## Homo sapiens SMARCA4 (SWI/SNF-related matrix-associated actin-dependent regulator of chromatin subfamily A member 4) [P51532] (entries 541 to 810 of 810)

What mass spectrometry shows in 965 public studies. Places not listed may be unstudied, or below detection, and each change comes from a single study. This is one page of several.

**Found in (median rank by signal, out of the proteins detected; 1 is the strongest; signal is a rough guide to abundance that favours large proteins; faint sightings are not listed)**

  memory T cells — rank 3100 of 5500 (1 study)
  monocyte-derived mature dendritic cells (Homo sapiens with Human alphaherpesvirus 1) — rank 2600 of 3900 (1 study)
  cerebellum — rank 2600 of 3900 (1 study)
  iPSC-derived midbrain dopaminergic neurons — rank 3500 of 6800 (2 studies, 2800 to 4100)
  colorectal tumor — rank 3000 of 5100 (4 studies, 1500 to 3700)
  intermediate monocytes — rank 2700 of 4100 (1 study)
  naive pluripotent stem cells — rank 2900 of 4300 (1 study)
  skin fibroblasts — rank 2900 of 4500 (5 studies, 980 to 5600)
  dermal fibroblasts — rank 3400 of 6200 (4 studies, 2600 to 5000)
  intestinal organoid monolayers (Homo sapiens with microbial community) — rank 3500 of 6300 (1 study)
  soleus muscle — rank 3300 of 5800 (1 study)
  exocrine pancreas — rank 3400 of 5800 (2 studies)
  liver — rank 3500 of 6300 (2 studies, 2400 to 4700)
  white matter — rank 3800 of 6900 (1 study)
  SNU-387 cells — rank 3600 of 6300 (2 studies, 3100 to 4200)
  endothelial colony forming cells — rank 4200 of 8300 (1 study)
  CD4+ CAR-T cells — rank 3400 of 5100 (1 study)
  coronary artery endothelial cells — rank 3300 of 4800 (1 study)
  A-498 cells — rank 4100 of 7400 (1 study)
  blood neutrophils — rank 3400 of 5000 (1 study)
  pancreatic islets — rank 4000 of 6900 (1 study)
  pancreas — rank 3900 of 6200 (1 study)
  choroid plexus organoids — rank 3900 of 6300 (1 study)
  transplanted colon organoids — rank 4100 of 6700 (1 study)
  gingival fibroblasts (Homo sapiens with Human alphaherpesvirus 1) — rank 3600 of 5200 (1 study)
  skull — rank 3600 of 5100 (1 study)
  exocrine pancreas parenchyma — rank 3900 of 5900 (1 study)
  placenta barrier model — rank 4600 of 7000 (1 study)
  IMR-90 cells — rank 4800 of 7500 (1 study)
  prefrontal cortex — rank 5200 of 8500 (1 study)
  thoracic aorta — rank 4700 of 6800 (1 study)
  colon goblet cells — rank 4700 of 6800 (1 study)
  articular chondrocytes — rank 4900 of 7200 (1 study)

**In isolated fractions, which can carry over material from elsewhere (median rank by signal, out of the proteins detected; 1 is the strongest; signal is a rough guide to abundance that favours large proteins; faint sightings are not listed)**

  Huh7 cells, nucleus — rank 150 of 4200 (1 study)
  REH cells, nucleus — rank 100 of 1400 (1 study)
  fibroblasts, nucleus (Homo sapiens with Murine respirovirus) — rank 220 of 6600 (1 study)
  fibroblasts, nucleus — rank 230 of 6600 (1 study)
  KBM-7 cells, chromatin — rank 250 of 3200 (1 study)
  iPSC-derived motor neurons, synaptosomes — rank 290 of 3300 (1 study)
  HEK293F cells, nucleus — rank 370 of 5100 (1 study)
  HEK293T cells, FUS droplets — rank 270 of 2400 (1 study)
  kidney organoids, cellular fraction — rank 370 of 4100 (1 study)
  HEK293 cells, chromatin — rank 390 of 4500 (1 study)
  HCT116 cells, nucleus — rank 360 of 3100 (4 studies, 250 to 860)
  HEK293 cells, polysome fractions 11-20 — rank 320 of 2300 (1 study)
  naive pluripotent stem cells, chromatin — rank 520 of 5600 (1 study)
  BEAS-2B cells, nucleus — rank 430 of 3600 (1 study)
  HEK293 cells, polysome fractions 9-10 — rank 400 of 2900 (1 study)
  kidney organoids, extracellular matrix — rank 480 of 3500 (1 study)
  ARH-77 cells, cell surface — rank 420 of 2500 (1 study)
  RPMI 8226 cells, cell surface — rank 490 of 3400 (1 study)
  U2OS cells, chromatin — rank 510 of 3600 (2 studies, 250 to 770)
  HEK293 cells, nucleus — rank 300 of 1200 (1 study)
  BV-173 cells, cell surface — rank 450 of 2500 (1 study)
  HEK293 cells, nucleoplasm — rank 550 of 3700 (2 studies)
  SK-BR-3 cells, membranes — rank 450 of 2500 (1 study)
  RS4;11 cells, cell surface — rank 470 of 2600 (1 study)
  KOPN-8 cells, cell surface — rank 430 of 2100 (1 study)
  glioblastoma cells, mitochondria-associated membranes — rank 810 of 7500 (1 study)
  HL-60 cells, nucleus — rank 420 of 1900 (1 study)
  BEL-1 cells, cell surface — rank 470 of 2300 (1 study)
  Jurkat cells, nucleus — rank 430 of 1900 (1 study)
  SUP-B15 cells, cell surface — rank 490 of 2300 (1 study)
  HEK293 cells, Sarkosyl-soluble fraction — rank 590 of 3300 (1 study)
  SEM cells, cell surface — rank 500 of 2400 (1 study)
  Jurkat cells, extracellular vesicles — rank 410 of 1600 (1 study)
  K562 cells, NP-40-soluble fraction — rank 800 of 5400 (1 study)
  fetal cortex cerebroids, insoluble extracellular matrix fraction — rank 550 of 2500 (1 study)
  REH cells, cell surface — rank 520 of 2300 (1 study)
  BLaER1 cells, chromatin — rank 780 of 4800 (1 study)
  HBEC34-KT cells, culture medium — rank 800 of 5000 (1 study)
  HEK293T cells, microsomes — rank 900 of 6400 (1 study)
  AMO-1 cells, cell surface — rank 640 of 3000 (2 studies, 420 to 850)
  L363 cells, cell surface — rank 650 of 3000 (1 study)
  foreskin fibroblasts, nucleus — rank 820 of 4500 (1 study)
  EBV B lymphoblastoid cells, cell surface — rank 650 of 2700 (1 study)
  TOM-1 cells, cell surface — rank 610 of 2300 (1 study)
  U2OS cells, microtubule-enriched residue — rank 680 of 2800 (1 study)
  iPSC-derived cortical neurons, insoluble fraction — rank 720 of 3200 (1 study)
  iPSC-derived cardiac fibroblast matrix, decellularized extracellular matrix — rank 1000 of 5700 (1 study)
  fetal cortex cerebroids, soluble ECM fraction — rank 740 of 2800 (1 study)
  HEK293T cells, REEP5-positive ER membrane vesicles — rank 860 of 3700 (1 study)
  NCCIT cells, membranes — rank 840 of 3400 (1 study)
  RPE1 cells, chromatin — rank 1000 of 4600 (1 study)
  MDA-MB-231 cells, nucleus — rank 1000 of 4600 (1 study)
  SU-DHL-5 cells, chromatin — rank 880 of 3400 (1 study)
  U2OS cells, nucleus — rank 860 of 3100 (1 study)
  LAPC-4 cells, extracellular vesicles — rank 1600 of 5600 (1 study)
  fibroblasts, organelles — rank 1800 of 6700 (1 study)

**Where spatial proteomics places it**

  nucleus — NCI-H1975 cells, NCI-H2009 cells, liver, HEK293 cells, SGBS adipocytes, SGBS preadipocytes
  chromatin — U2OS cells, CFBE41o- cells
  nucleus, including speckles — HCC827 cells, U251 cells

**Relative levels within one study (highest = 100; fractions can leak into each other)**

  liver sinusoidal endothelial cells 100, Kupffer cells 51, hepatic stellate cells 41, hepatocytes 16
  embryoid bodies 100, induced pluripotent stem cells 71, foreskin fibroblasts 28
  induced pluripotent stem cells 100, HT-29 cells 66, RKO cells 51
  embryoid bodies 100, embryonic stem cells 91, foreskin fibroblasts 47
  embryonic stem cells 100, embryoid bodies 89, foreskin fibroblasts 53
  KYSE-270 cells 100, TT cells 99, SU.86.86 cells 85, COR-L24 cells 49
  embryonic stem cells 100, 2102Ep cells 61, foreskin fibroblasts 5
  SK-BR-3 cells membranes 100, PNT2 cells membranes 21
  induced pluripotent stem cells 100, iPSC-derived endothelial cells 13, HUVEC 8
  Hep3B cells 100, Huh7 cells 89, HuH-6 cells 84, PH5CH hepatocytes 79, down to HLF cells 17
  Jurkat cells 100, K562 cells 84, SK-MEL-147 cells 65, SK-MEL-2 cells 60, down to NCI-H1975 cells 46
  SW1990 cells 100, HPAC cells 99, Panc 10.05 cells 75, AsPC-1 cells 47, down to PANC-1 cells 2
  Hep3B cells 100, Huh7 cells 89, PH5CH-LTm cells 86, Huh-6 cells 85, down to HLF cells 17
  fractions of neural stem cells: nucleus 100, whole 28, cytosol 12
  fractions of MDA-MB-231 cells: small extracellular vesicles 100, blebbisomes 24, large extracellular vesicles 23, motile vesicles 13

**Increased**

  triple-negative breast tumor vs matched adjacent non-tumor tissue, in surgically resected breast tissue from patients with triple-negative breast cancer: 1.6x (n=9)
  BT-549 triple-negative breast cancer cells vs non-tumorigenic MCF-10A cells, in human BT-549 breast cancer cells vs human MCF-10A breast epithelial cells: 1.5x (n=9)
  development group (neonates and infants) vs children and adults, in brain microvessels isolated from post-mortem human cortex: 3.6x (n=10)
  embryoid bodies vs iPSCs, in embryoid bodies differentiated from human hi12 iPSCs vs human hi12 induced pluripotent stem cells: 1.4x (n=3)
  heat shock vs control, in crude chromatin fraction of human HEK293 cells: 1.5x (n=3)
  MLN4924 vs DMSO in complete medium, in human HEK293T cells: 2x (n=4)
  HNF4A DNA-binding domain deletion vs wild type, at day 9, in hepatic progenitor cells (day 9 of differentiation) derived from human embryonic stem cells: 1.6x (n=4)
  HCMV infection (72 h) vs mock, in wild-type cells, in human HFF-1 foreskin fibroblasts: 1.5x (n=4)
  HCMV infection (72 h) vs mock, in ZAP knockout cells, in human HFF-1 foreskin fibroblasts: 1.5x (n=4)
  iPSC 201B7 vs parental dermal fibroblasts, in human induced pluripotent stem cells 201B7 vs human dermal fibroblasts HDF1388 in culture: 11x (n=3)
  day 7 of neuronal differentiation vs undifferentiated iPSCs, in human KOLF2.1J iPSCs differentiated into neurons in culture: 1.5x (n=5)
  day 5 vs day 0 of doxycycline-induced NGN3 differentiation, in human NGN3-inducible iPSC-derived neurons (NGN3m line) differentiated in culture: 1.7x (n=3)
  day 7 of differentiation vs day 0 iPSCs, in human Ff-I01 iPSCs differentiated into hepatocyte-like cells in 2D culture: 1.4x (n=3)
  day 9 of differentiation vs day 0 iPSCs, in human Ff-I01 iPSCs differentiated into hepatocyte-like cells in 2D culture: 1.4x (n=3)
  day 11 of differentiation vs day 0 iPSCs, in human Ff-I01 iPSCs differentiated into hepatocyte-like cells in 2D culture: 1.5x (n=3)
  hepatocellular carcinoma tumor vs adjacent non-tumor tissue, in liver tissue from patients with hepatocellular carcinoma: 2.7x (n=124)
  lymphocyte-rich hepatocellular carcinoma vs adjacent normal tissue, in formalin-fixed paraffin-embedded liver tissue from patients with hepatocellular carcinoma: 2x (n=13)
  large cell neuroendocrine carcinoma vs adenocarcinoma, in early-stage non-small cell lung cancer tumours: 1.4x (n=10)
  wild-type COX4I1 cDNA vs empty vector, in mitochondria isolated from COX4I1-knockout human MOLM-13 leukemia cells: 1.3x (n=3)
  vvDD-IL15 vaccinia virus infection vs mock, in human PANC-1 pancreatic carcinoma cells: 2x (n=4)
  pancreatoblastoma vs normal, in formalin-fixed paraffin-embedded pancreas tissue from people: 3.7x (n=9)
  pancreatoblastoma vs acinar cell carcinoma, in formalin-fixed paraffin-embedded pancreas tissue from people: 2.5x (n=10)
  retinoic acid (7 days) vs vehicle, in human SH-SY5Y neuroblastoma cells: 4.7x (n=3)
  500 nM decitabine vs untreated, in human SKOV3-IP1 ovarian cancer cells: 1.5x (n=3)
  chronic vs acute stimulation at day 6, in in vitro stimulated primary human T cells: 3x (n=3)

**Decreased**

  6 Gy irradiation (48 h) vs untreated, in PBRM1 knockout cells, in human 1BR3-hTERT immortalized fibroblasts: 1.4x (n=2)
  PeS-9 (4 µM, 48 h) vs DMSO vehicle, in human 22Rv1 prostate cancer cells: 1.6x (n=3)
  cortical organoids (IDMA medium) vs undifferentiated iPSCs, in 10-week cortical organoids differentiated from human induced pluripotent stem cells vs human induced pluripotent stem cells (UCLiOO017-A-1 line): 2.4x (n=3)
  cortical organoids (BrainPhys medium) vs undifferentiated iPSCs, in 10-week cortical organoids differentiated from human induced pluripotent stem cells vs human induced pluripotent stem cells (UCLiOO017-A-1 line): 3.7x (n=3)
  60 days of differentiation vs undifferentiated stem cells, in human neocortex-derived neuroepithelial stem cell cultures: 2.6x (n=3)
  90 days of differentiation vs undifferentiated stem cells, in human neocortex-derived neuroepithelial stem cell cultures: 1.8x (n=3)
  120 days of differentiation vs undifferentiated stem cells, in human neocortex-derived neuroepithelial stem cell cultures: 2.4x (n=2)
  5 µM FRB44 vs untreated, in patient-derived GNS166 glioma stem cells cultured as adherent neural stem cell cultures: 2.2x (n=4)
  5 µM FRB56 vs untreated, in patient-derived GNS166 glioma stem cells cultured as adherent neural stem cell cultures: 2.3x (n=4)
  dTAG ligand (24 h) vs DMSO, in nuclear fraction of human HAP1 cells with SMARCA4-dTAG knock-in: 34x (n=2)
  BRG1 knockout after 8 months vs early time point, in human HCT116 colorectal cancer cells: 1.8x (n=2)
  SMARCA4 knockdown vs control, in human HDMB03 Group 3 medulloblastoma cells: 2.3x (n=4)
  cysteine-free medium vs complete medium (24 h), in human HEK293T cells: 1.8x (n=4)
  LYSET knockout vs wild type, in lysosomes purified from human HEK293T cells: 1.8x (n=3)
  day 12 of hepatogenic differentiation vs day 0 undifferentiated, in human induced pluripotent stem cells undergoing hepatogenic differentiation: 2.9x (n=4)
  simvastatin (25 µM, 48 h) vs vehicle control, in human HepG2 cells: 2.6x (n=3, technical repeats)
  ionizing radiation-induced senescence vs proliferating cells, in human hTERT RPE-1 retinal pigment epithelial cells: 2.2x (n=4)
  dengue virus 2 infection vs mock, in empty-vector control cells, in human Huh7.5 hepatoma cells transduced with lentivirus: 1.6x (n=5)
  day 7 vs day 0 of differentiation, in human imBMEP-A immortalized bone marrow erythroid progenitor cells: 2.8x (n=8)
  replicative senescent vs proliferative, both ATP-supplemented, in NP-40-soluble fraction of human IMR90 lung fibroblasts: 1.5x (n=4)
  Inflachromene (5 days) vs untreated, in proliferative early-passage human IMR90 lung fibroblasts: 1.6x (n=3)
  serum starvation (0.01% FBS, 1 day) vs complete medium, in proliferative early-passage human IMR90 lung fibroblasts: 1.7x (n=3)
  induced hepatocytes vs iPSCs, both control, in induced hepatocytes differentiated from human iPSCs in culture vs human induced pluripotent stem cells: 2x (n=5)
  day 40 neurons vs undifferentiated iPSCs, in human iPSC-derived NGN2-induced glial-free excitatory neurons (igNeurons) differentiated from iPSCs: 1.7x (n=3)
  day 60 vs day 5 of maturation, cTnC D65A mutant, in human iPSC-derived cardiomyocytes: 10x (n=3)
  iPSC-derived endothelial cells (day 21) vs undifferentiated iPSCs, in human iPSC-derived endothelial cells vs human induced pluripotent stem cells: 6.9x (n=3)
  day 17 of differentiation vs day 0, in human induced pluripotent stem cells differentiated into keratinocytes in culture: 1.8x (n=5)
  day 17 of differentiation vs day 0 iPSCs, in human Ff-I01 iPSCs differentiated into hepatocyte-like cells in 2D culture: 1.5x (n=2)
  day 21 of differentiation vs day 0 iPSCs, in human Ff-I01 iPSCs differentiated into hepatocyte-like cells in 2D culture: 1.5x (n=3)
  heat shock (0 h recovery) vs mock shock, in NP-40-soluble proteins of human K562 cells: 1.9x (n=3)
  heat shock (1 h recovery) vs mock shock, in NP-40-soluble proteins of human K562 cells: 1.7x (n=3)
  heat shock (2 h recovery) vs mock shock, in NP-40-soluble proteins of human K562 cells: 1.6x (n=3)
  heat shock (3 h recovery) vs mock shock, in NP-40-soluble proteins of human K562 cells: 1.6x (n=3)
  ATP6V1E1 knockdown vs non-targeting control, in lysosomes isolated by Lyso-IP from human K562 CRISPRi cells (total lysosomal extract): 2.1x (n=3)
  hepatocellular carcinoma vs intrahepatic cholangiocarcinoma on normal liver, in fresh-frozen tumour tissue from patients with liver or bile duct cancers: 4.2x (n=6)
  STARD7 shRNA knockdown vs control shRNA, in human MCF7 breast cancer cells: 2.4x (n=3)
  palbociclib (7 days) vs DMSO, in serum-containing medium, in human MDA-MB-231 breast cancer cells: 1.9x (n=2)
  palbociclib (7 days) vs DMSO, serum-free medium for the last 24 h, in human MDA-MB-231 breast cancer cells: 1.7x (n=3)
  PMA vs untreated, in human MO3.13 oligodendroglial cell line: 1.8x (n=3)
  day 120 vs day 40 in hSYN1::dTomato+ neurons, in hSYN1::dTomato-positive cells FACS-sorted from telencephalic organoids grown from human H9 dual reporter stem cells: 1.3x (n=3)
  5 uM brequinar (7 days) vs DMSO, in human PaTu-8902 pancreatic cancer cells: 1.3x (n=3)
  day 18 vs day 0 of neuronal induction, 2D culture, in human ReNcell neural stem cells differentiated into neurons: 1.6x (n=2)
  day 18 vs day 0 of neuronal induction, 3D culture, in human ReNcell neural stem cells differentiated into neurons: 1.3x (n=2)
  retinoic acid then retinoic acid plus TPA in 3% FBS for 6 days vs undifferentiated, in human SH-SY5Y neuroblastoma cells: 1.6x (n=3)
  differentiation for 10 days vs undifferentiated, wild type, in human SH-SY5Y neuroblastoma cells: 1.7x (n=3)
  PMA-differentiated M0 macrophages vs undifferentiated THP-1 monocytes, in PMA-differentiated human THP-1 macrophages vs human THP-1 cells: 1.9x (n=3)
  aging vs control, in human WI-38 fibroblast cells: 2.4x

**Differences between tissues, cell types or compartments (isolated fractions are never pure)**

  embryonal carcinoma cells vs foreskin fibroblasts, in Homo sapiens: 9.5x higher (n=3)
  nucleus vs cytosol, resting cells, in Homo sapiens CD4+ T cells: 5.2x higher (n=3)
  nucleus vs cytoplasm in mock-infected cells, in Homo sapiens cultured cells: 29x higher (n=4)
  embryonic stem cells vs foreskin fibroblasts, in Homo sapiens: 19x higher (n=3)
  fibroblasts vs iPSCs, in Homo sapiens: 2.5x lower (n=3)
  foreskin fibroblasts vs H9 embryonic stem cells, in Homo sapiens: 1.9x lower (n=3)
  foreskin fibroblasts vs HS980 embryonic stem cells, in Homo sapiens: 1.9x lower (n=3)
  nuclear vs cytoplasmic fraction, mock-infected, in Homo sapiens foreskin fibroblasts: 30x higher (n=3)
  nuclear fraction vs cytoplasmic fraction, in Homo sapiens HEK293F cells: 15x higher (n=4)
  hepatic stellate cells vs hepatocytes, in Homo sapiens: 2.7x higher (n=3)
  HLE cells vs PH5CH hepatocytes, in Homo sapiens: 4.3x lower (n=3)
  HT-29 cells vs iPSCs, in Homo sapiens: 1.5x lower (n=3)
  HUVECs vs iPSCs, in Homo sapiens: 11x lower (n=3)
  neurites vs somata, wild-type ZNF804A, in Homo sapiens iPSC-derived cortical neurons: 2.1x lower (n=5)
  100,000 g pellet vs 10,000 g pellet, in extracellular vesicles from conditioned medium of human Jurkat cells: 1.7x lower (n=3)
  KURAMOCHI vs CAOV3 cells, in Homo sapiens: 1.6x higher (n=6)
  CD44-negative GLAST-negative oligodendrocyte-like cells vs CD44-positive GLAST-positive astrocyte-like cells, in sorted cells of the IDH1-mutant astrocytoma-derived line LGG275 after growth factor withdrawal: 1.7x higher (n=3)
  liver sinusoidal endothelial cells vs hepatocytes, in Homo sapiens: 6.4x higher (n=3)
  MoVes vs small EVs, in extracellular vesicles from human MDA-MB-231 breast cancer cells: 7.3x lower (n=3)
  nucleus vs whole cell input, in human neural stem cells: 3.5x higher (n=4)
  nucleus vs cytosol, in human neural stem cells: 8.5x higher (n=4)
  RKO cells vs iPSCs, in Homo sapiens: 2x lower (n=3)
  small membrane-bound remnants vs cell lysate, in human SW620 colorectal cancer cells: quantified only in SW620 lysate (n=3)

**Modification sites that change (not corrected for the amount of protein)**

  K1024 acetylation (P51532): MS-275 (3 µM, 24 h) vs untreated, in human HAP1 cells: 1.3x lower (n=3)
  K1024 acetylation (P51532): HDAC3 knockout with catalytically inactive HDAC3 vs wild type, in human HAP1 cells: 1.4x higher (n=3)
  K1365 acetylation (P51532): HDAC3 knockout with catalytically inactive HDAC3 vs wild type, in human HAP1 cells: 1.4x higher (n=3)
  K1450 acetylation (P51532): MS-275 (3 µM, 24 h) vs untreated, in human HAP1 cells: 1.7x higher (n=3)
  K301 acetylation (P51532): HDAC3 knockout with catalytically inactive HDAC3 vs wild type, in human HAP1 cells: 1.5x higher (n=3)
  K455 acetylation (P51532): KANSL2 knockout vs wild type, in human JJN3 multiple myeloma cells: 1.5x higher (n=4)
  K496 acetylation (P51532): KANSL2 knockout vs wild type, in human JJN3 multiple myeloma cells: 1.5x higher (n=4)
  K94 acetylation (P51532): HDAC3 knockout with catalytically inactive HDAC3 vs wild type, in human HAP1 cells: 1.9x higher (n=3)
  S1382 phosphorylation (P51532): 30 min anti-IgM stimulation vs unstimulated, both with DMSO solvent, in human BL-2 Burkitt lymphoma cells: 1.5x higher (n=2)
  S1382 phosphorylation (P51532): VEGFA (15 min) vs untreated, in human coronary artery endothelial cells in culture: quantified only in VEGFA 15 min (n=4)
  S1382 phosphorylation (P51532): 10% serum (10 min) vs untreated, in human HaCaT cells: 75x higher (n=4)
  S1382 phosphorylation (P51532): activation for 15 min vs unstimulated, in human Jurkat T cells: 2.1x lower (n=3)
  S1382 phosphorylation (P51532): activation for 6 h vs unstimulated, in human Jurkat T cells: 2.9x lower (n=3)
  S1382 phosphorylation (P51532): cisplatin for 24 h vs untreated, V5 control cells, in human OVCAR5 ovarian cancer cells: 2.8x lower (n=4)
  S1382 phosphorylation (P51532): cisplatin for 24 h vs untreated, V5-CT45 cells, in human OVCAR5 ovarian cancer cells: 4x lower (n=4)
  S1382 phosphorylation (P51532): copanlisib plus subasumstat (24 h) vs vehicle control (24 h), in human pancreatic ductal adenocarcinoma cells: 1.9x lower (n=3)
  S1382 phosphorylation (P51532): USP7 inhibitor (2 h) vs untreated, in human retinal pigment epithelial cells: 4.6x lower (n=3)
  S1382 phosphorylation (P51532): USP7 inhibitor (4 h) vs untreated, in human retinal pigment epithelial cells: 4.4x lower (n=2)
  S1382 phosphorylation (P51532): okadaic acid vs untreated, in human retinal pigment epithelial cells: 1.9x lower (n=3)
  S1382 phosphorylation (P51532): DYRK1B-SFB overexpression (doxycycline, 36 h) vs DYRK1B control line, in human RPE1 epithelial cells: 1.5x higher (n=2)
  S1382 phosphorylation (P51532): 8 days vs 0 min of differentiation, in human pluripotent stem cells differentiating into cerebral organoids: 2x lower (n=4)
  S1382 phosphorylation (P51532): MRTX1257 (72 h) vs DMSO, in human SW837 colorectal cancer cells: 1.8x lower (n=4)
  S1417 phosphorylation (P51532): 10% serum (10 min) vs untreated, in human cardiac myocytes (HCM) in culture: 2x higher (n=4)
  S1417 phosphorylation (P51532): copanlisib (24 h) vs vehicle control (24 h), in human pancreatic ductal adenocarcinoma cells: 1.6x lower (n=3)
  S1417 phosphorylation (P51532): copanlisib plus subasumstat (24 h) vs vehicle control (24 h), in human pancreatic ductal adenocarcinoma cells: 1.8x lower (n=3)
  S1417 phosphorylation (P51532): okadaic acid vs untreated, in human retinal pigment epithelial cells: 2.7x higher (n=3)
  S1417 phosphorylation (P51532): DYRK1A(WT)-SFB overexpression vs parental, in human RPE-1 retinal pigment epithelial cells: 1.8x lower (n=4)
  S1417 phosphorylation (P51532): kinase-dead DYRK1A(K188R)-SFB vs wild-type DYRK1A-SFB overexpression, in human RPE-1 retinal pigment epithelial cells: 1.6x higher (n=4)
  S1417 phosphorylation (P51532): SCF (8 min) vs untreated, in human skin-derived mast cells cultured from skin: quantified only in SCF 8 min (n=3)
  S1417 phosphorylation (P51532): SCF (30 min) vs untreated, in human skin-derived mast cells cultured from skin: quantified only in SCF 30 min (n=3)
  S1417 phosphorylation (P51532): SCF (8 min) vs untreated, in human skin-derived mast cells cultured from foreskin tissue: quantified only in SCF 8 min (n=3)
  S1417 phosphorylation (P51532): SCF (30 min) vs untreated, in human skin-derived mast cells cultured from foreskin tissue: quantified only in SCF 30 min (n=3)
  S1417 phosphorylation (P51532): 8 days vs 0 min of differentiation, in human pluripotent stem cells differentiating into cerebral organoids: 1.4x lower (n=4)
  S1417 phosphorylation (P51532): additional 10% serum (10 min) vs untreated, in human SU-DHL-4 cells: 1.9x higher (n=4)
  S1421 phosphorylation (P51532): additional 10% serum (10 min) vs untreated, in human SU-DHL-4 cells: 2.2x higher (n=4)
  S1422 phosphorylation (P51532): 30 min anti-IgM stimulation vs unstimulated, both with DMSO solvent, in human BL-2 Burkitt lymphoma cells: 1.4x lower (n=2)
  S1430 phosphorylation (P51532): 8 days vs 0 min of differentiation, in human pluripotent stem cells differentiating into cerebral organoids: 1.4x higher (n=4)
  S1452 phosphorylation (P51532): cisplatin for 24 h vs untreated, V5-CT45 cells, in human OVCAR5 ovarian cancer cells: 1.8x lower (n=4)
  S1452 phosphorylation (P51532): kinase-dead DYRK1A(K188R)-SFB vs wild-type DYRK1A-SFB overexpression, in human RPE-1 retinal pigment epithelial cells: 2x higher (n=4)
  S1631 phosphorylation (P51532): PIK3R2 siRNA vs nonspecific siRNA, in human SKOV3 ovarian cancer cells: 4.1x higher (n=3)
  S312 phosphorylation (P51532): 10% serum (10 min) vs untreated, in human HaCaT cells: 2.5x lower (n=4)
  S312 phosphorylation (P51532): 10% serum (10 min) vs untreated, in human ML-1 cells: 6.1x lower (n=4)
  S323 phosphorylation (P51532): 10% serum (10 min) vs untreated, in human HepG2 cells: 1.6x lower (n=4)
  S610 phosphorylation (P51532): 10 µM L41 (72 h) vs untreated, in human U251 glioblastoma cells: 1.6x higher (n=4)
  S613 phosphorylation (P51532): MRTX1257 (24 h) vs DMSO, in human NCI-H358 lung cancer cells: 1.3x higher (n=4)
  S613 phosphorylation (P51532): additional 10% serum (10 min) vs untreated, in human SU-DHL-4 cells: 48x higher (n=4)
  S613 phosphorylation (P51532): 10 µM L41 (72 h) vs untreated, in human U251 glioblastoma cells: 1.7x higher (n=4)
  S695 phosphorylation (P51532): cisplatin for 24 h vs untreated, V5-CT45 cells, in human OVCAR5 ovarian cancer cells: 2x higher (n=4)
  S695 phosphorylation (P51532): okadaic acid vs untreated, in human retinal pigment epithelial cells: 1.3x lower (n=3)
  S695 phosphorylation (P51532): 10 µM ALGERNON (72 h) vs untreated, in human U251 glioblastoma cells: 1.6x higher (n=4)
  S699 phosphorylation (P51532): cisplatin for 24 h vs untreated, V5 control cells, in human OVCAR5 ovarian cancer cells: 2x higher (n=4)
  S699 phosphorylation (P51532): cisplatin for 24 h vs untreated, V5-CT45 cells, in human OVCAR5 ovarian cancer cells: 2.7x higher (n=4)
  T1384 phosphorylation (P51532): USP7 inhibitor (2 h) vs untreated, in human retinal pigment epithelial cells: 11x lower (n=3)
  T1384 phosphorylation (P51532): USP7 inhibitor (4 h) vs untreated, in human retinal pigment epithelial cells: 8.8x lower (n=2)
  T1384 phosphorylation (P51532): okadaic acid vs untreated, in human retinal pigment epithelial cells: 2x lower (n=3)
  T1384 phosphorylation (P51532): 8 days vs 0 min of differentiation, in human pluripotent stem cells differentiating into cerebral organoids: 1.9x lower (n=4)
  T1396 phosphorylation (P51532): 4 days vs 0 min of differentiation, in human pluripotent stem cells differentiating into cerebral organoids: 1.4x higher (n=4)
  T1423 phosphorylation (P51532): CT45 siRNA vs control siRNA, carboplatin, in human 59M ovarian cancer cells: 1.6x lower (n=4)
  T1423 phosphorylation (P51532): 30 min anti-IgM stimulation vs unstimulated, both with DMSO solvent, in human BL-2 Burkitt lymphoma cells: 1.8x lower (n=2)
  T1423 phosphorylation (P51532): bFGF (50 ng/ml, 5 min) vs PBS, both with DMSO pretreatment, in human D425 medulloblastoma cells: 1.4x lower (n=3)
  T1423 phosphorylation (P51532): bFGF (50 ng/ml, 5 min) vs PBS, both with Prostetin pretreatment, in human D425 medulloblastoma cells: 1.3x lower (n=3)
  T1423 phosphorylation (P51532): DYRK1A(WT)-SFB overexpression vs parental, in human RPE-1 retinal pigment epithelial cells: 1.5x lower (n=4)
  T3 phosphorylation (P51532): 10% serum (10 min) vs untreated, in human BT-474 cells: 3.8x lower (n=4)
  T3 phosphorylation (P51532): 10% serum (10 min) vs untreated, in human cardiac myocytes (HCM) in culture: 1.9x lower (n=4)
  T3 phosphorylation (P51532): 10% serum (10 min) vs untreated, in human ML-1 cells: 2.9x lower (n=4)
  T308 phosphorylation (P51532): 10% serum (10 min) vs untreated, in human HaCaT cells: 2.5x lower (n=4)
  T308 phosphorylation (P51532): 10% serum (10 min) vs untreated, in human ML-1 cells: 5.4x lower (n=4)
  T330 phosphorylation (P51532): 10% serum (10 min) vs untreated, in human cardiac myocytes (HCM) in culture: 43x lower (n=4)